Drosophila melanogaster ND-75 (NADH-ubiquinone oxidoreductase 75 kDa subunit, mitochondrial)

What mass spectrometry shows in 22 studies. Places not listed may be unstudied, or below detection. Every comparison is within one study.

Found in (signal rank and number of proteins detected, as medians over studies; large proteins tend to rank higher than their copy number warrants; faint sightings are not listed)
flight muscle: rank 48 of 2200 (1 study)
whole body: rank 89 of 2500 (4 studies, 67 to 160)
female reproductive tract: rank 100 of 1700 (1 study)
head: rank 180 of 4600 (4 studies, 43 to 390)
larva: rank 340 of 5100 (2 studies, 310 to 370)
male accessory gland: rank 200 of 1500 (1 study)
testis: rank 400 of 5700 (1 study)
prepupa: rank 450 of 6900 (1 study)
midgut: rank 210 of 1400 (3 studies, 210 to 230)
embryo: rank 430 of 1600 (1 study)
trachea: rank 310 of 700 (1 study)
S2R+ cells: rank 1400 of 4200 (1 study)

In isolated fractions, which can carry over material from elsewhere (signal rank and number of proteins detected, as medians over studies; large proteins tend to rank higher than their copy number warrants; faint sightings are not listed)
brain, mitochondria: rank 59 of 2000 (1 study)
Kc167 cells, nucleus: rank 430 of 3600 (1 study)
L2-4 cells, final pellet: rank 570 of 3300 (1 study)
L2-4 cells, membranes: rank 630 of 3900 (1 study)
S2 cells, lipid droplets: rank 720 of 4100 (1 study)
L2-4 cells, soluble nuclear extract: rank 1000 of 3800 (1 study)

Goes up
P. entomophila infection (6 h) vs uninfected [dissected guts of adult male Drosophila melanogaster]: 2.2-fold (n=5)
P. entomophila infection (16 h) vs uninfected [dissected guts of adult male Drosophila melanogaster]: 2.4-fold (n=5)
P. entomophila infection (16 h) vs uninfected [dissected guts of adult female Drosophila melanogaster]: 2.6-fold (n=5)

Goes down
POLγ exonuclease-deficient mtDNA mutator vs tamas wild-type control [fat body of third instar Drosophila melanogaster larvae]: 1.9-fold (n=4)
POLγ exonuclease-deficient mtDNA mutator vs tamas wild-type control [whole third instar Drosophila melanogaster larvae]: 2.5-fold (n=4)